Cricetulus griseus I79_013789 (Cordon-bleu protein-like 1)

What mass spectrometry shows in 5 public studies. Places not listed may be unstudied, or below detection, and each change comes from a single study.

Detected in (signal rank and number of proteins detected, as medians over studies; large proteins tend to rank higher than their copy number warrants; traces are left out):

- CHO-K1 cells	rank 970 of 4400 (3 studies, 470 to 1600)
- CHO cells	rank 760 of 1100 (1 study)
- CHO-K1GS cells	rank 3000 of 4700 (1 study)

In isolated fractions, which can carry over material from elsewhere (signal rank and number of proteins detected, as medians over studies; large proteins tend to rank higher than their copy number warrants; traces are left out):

- CHO cells, subcellular fractions pooled	rank 1300 of 4600 (1 study)